**Ubiquitin carboxyl-terminal hydrolase (Usp14) in Drosophila melanogaster [Q9VKZ8]**

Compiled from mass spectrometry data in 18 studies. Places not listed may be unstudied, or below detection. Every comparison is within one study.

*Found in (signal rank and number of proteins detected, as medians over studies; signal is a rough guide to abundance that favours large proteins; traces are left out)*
  S2R+ cells	rank 310 of 4200 (1 study)
  embryo	rank 290 of 1600 (1 study)
  testis	rank 590 of 5700 (1 study)
  S2 cells (Drosophila melanogaster with Cricket paralysis virus)	rank 390 of 1400 (1 study)
  prepupa	rank 910 of 6900 (1 study)
  S2 cells	rank 410 of 1400 (1 study)
  larva	rank 980 of 5100 (2 studies, 630 to 1300)
  whole body	rank 910 of 4300 (2 studies, 700 to 1100)
  head	rank 1000 of 5300 (3 studies, 760 to 1400)
  midgut	rank 620 of 1400 (3 studies, 340 to 940)
  flight muscle	rank 1100 of 2200 (1 study)

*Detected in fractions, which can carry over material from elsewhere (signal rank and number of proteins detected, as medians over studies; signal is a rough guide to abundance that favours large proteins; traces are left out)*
  L2-4 cells, cytoplasm	rank 250 of 3300 (1 study)
  L2-4 cells, membranes	rank 410 of 3900 (1 study)
  L2-4 cells, chromatin	rank 390 of 3400 (1 study)
  L2-4 cells, soluble nuclear extract	rank 450 of 3800 (1 study)
  L2-4 cells, final pellet	rank 940 of 3300 (1 study)

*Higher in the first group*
  salm knockdown vs wild type, in indirect flight muscles of adult Drosophila melanogaster: 1.8x (n=2)

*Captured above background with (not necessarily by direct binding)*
  cytosolic V5-TurboID vs lacZ without TurboID, in NeutrAvidin pull-downs of biotinylated proteins from fat body of Drosophila melanogaster larvae 0 h after wing imaginal disc ablation: 3.6x (n=3)
  formaldehyde crosslinked vs non-crosslinked, in oligo-dT polyA+ RNA pull-downs from Drosophila S2 cells: 5.7x (n=3)